**Polar metabolites and lipids in the cerebral cortex of sedentary adult male F344 rats (HILIC positive mode)**

This profile comes from the cerebral cortex of adult male Fischer 344 rats kept sedentary as controls alongside an 8-week progressive endurance treadmill program. Control rats spent daily sessions on a treadmill set to zero speed. Metabolites were extracted with an organic solvent mixture and measured by hydrophilic interaction liquid chromatography–mass spectrometry in positive ion mode.

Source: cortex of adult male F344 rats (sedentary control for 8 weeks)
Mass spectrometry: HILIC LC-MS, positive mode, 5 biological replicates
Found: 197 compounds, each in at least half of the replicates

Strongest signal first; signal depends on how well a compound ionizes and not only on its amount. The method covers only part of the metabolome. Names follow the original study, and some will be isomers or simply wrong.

rank,compound
1,Phosphocholine
2,GABA
3,PC 36:2
4,Leucine
5,Phenylalanine
6,Valine
7,Adenosine
8,Isoleucine
9,Creatine
10,Glycerophosphocholine
11,beta-Alanine
12,CAR 2:0
13,PE P-40:7
14,Carnitine
15,PE 40:6
16,N-Acetylaspartic acid
17,Tyrosine
18,Taurine
19,PE 38:6
20,PE 38:4
21,Glutamine
22,SM with a 18:1 acyl chain
23,Nicotinamide
24,Tryptophan
25,PE P-38:7
26,Glutathione
27,PE P-38:5
28,PE P-38:6
29,PE P-36:3
30,SDMA
31,LPC 16:0
32,Choline
33,PC 30:0
34,SM with a 18:0 acyl chain
35,Pantothenic acid
36,ADMA
37,Glutamic acid
38,Inosine
39,PE 36:4
40,PE 36:2
41,Acetylcholine
42,Gamma-butyrobetaine
43,PE P-36:5
44,Betaine
45,Biliverdin
46,Arginine
47,PE P-34:2
48,CAR 16:0
49,PC O-38:6
50,Guanosine
51,PC O-36:5
52,LPE 22:6
53,PC P-38:7
54,Cytidine
55,PC 34:3
56,CAR 14:0
57,CAR 18:1
58,Sphingosine
59,Aspartic acid
60,Lysine
61,LPC 18:0
62,CAR 4:0
63,PE 34:0
64,Creatinine
65,LPC 22:6
66,LPC 18:1
67,Proline
68,5'-Methylthioadenosine
69,Methylguanidine
70,"N2,N2-Dimethylguanosine"
71,LPE 20:4
72,SM 34:1;O2
73,LPC 20:4
74,LPE 18:0
75,LPE 20:0
76,N-Acetylputrescine
77,N6-Methyllysine
78,Imidazoleacetic acid
79,CAR 3:0
80,CAR 4:0;OH
81,Histidine
82,LPE 16:0
83,"N6,N6,N6-Trimethyllysine"
84,N-Acetylhistidine
85,LPE 18:1
86,PE 34:2
87,CAR 18:0
88,PE P-34:3
89,CAR 14:1
90,3-Methylhistidine
91,Alanine
92,1-Methylnicotinamide
93,CAR 3:0;DC
94,Xanthine
95,Serotonin
96,N-Acetylmethionine
97,CAR 12:0
98,CAR 7:0
99,cAMP
100,CAR 5:0
101,Thiamine
102,N1-Acetylspermidine
103,Agmatine
104,S-Adenosylmethionine
105,Methionine sulfoxide
106,CAR 20:4
107,N-Acetylleucine
108,Deoxycytidine
109,SM 38:1;O2
110,Carnosine
111,Argininosuccinic acid
112,Methionine
113,LPC P-18:1
114,SM 34:2;O2
115,4-Guanidinobutanoic acid
116,Trigonelline
117,1-Methyladenosine
118,PC 32:2
119,Asparagine
120,Cer 18:1;O2/24:1
121,N-alpha-Acetylarginine
122,PC O-34:3
123,Sphinganine
124,Oleoyl glycine
125,PC 34:4
126,Linoleoyl ethanolamide
127,LPC 20:1
128,Serine
129,Threonine
130,Proline betaine
131,CAR DC 3:0;Me
132,LPC 18:3
133,3-Methoxytyramine
134,NMMA
135,N-Acetylornithine
136,Urocanic acid
137,Glycine
138,Methylimidazoleacetic acid
139,LPC 16:1
140,Hydroxyproline
141,1-Methylhistamine
142,N-Acetylglutamine
143,CAR 10:0
144,Deoxyadenosine
145,CAR 18:2
146,Putrescine
147,3-Guanidinopropionic acid
148,Homoarginine
149,Phytosphingosine
150,C-Glycosyltryptophan
151,N6-Acetyllysine
152,PS P-36:2
153,LPC 20:5
154,LPC 14:0
155,5-Methylcytidine
156,CAR 12:1
157,7-Methylguanine
158,Histamine
159,Arachidoyl ethanolamide
160,CAR 5:0;DC
161,CAR 14:2
162,Cer 18:1;O2/16:0
163,LPC 18:2
164,Hypotaurine
165,CAR 8:0
166,Anserine
167,N-Lauroylglycine
168,LPE 18:3
169,Pipecolic acid
170,LPC 24:0
171,S-Adenosylhomocysteine
172,CAR 18:1;OH
173,N-Acetylgalactosamine
174,Guanidoacetic acid
175,CAR 6:0
176,Ala-Ala
177,N-Acetylalanine
178,Cadaverine
179,N1-Methyl-2-pyridone-5-carboxamide
180,CAR 16:0;OH
181,Pyridoxamine
182,"N6,N6-Dimethyllysine"
183,CAR 20:0
184,Imidazolepropionic acid
185,5-Methylcytosine
186,Ornithine
187,CAR 5:1
188,Allantoin
189,DG 34:1
190,LPE 16:1
191,Kynurenic acid
192,Xanthosine
193,N4-Acetylcytidine
194,Pro-Gly
195,5-Hydroxytryptophol
196,N-Carbamoyl-beta-alanine
197,Acisoga

GABA, N-acetylaspartic acid and acetylcholine reflect the neuronal character of the tissue, and plasmalogen phosphatidylethanolamines with polyunsaturated chains are well represented, as expected for brain membranes. Because ionization efficiency varies widely between compounds, the ordering is not a direct measure of true abundance.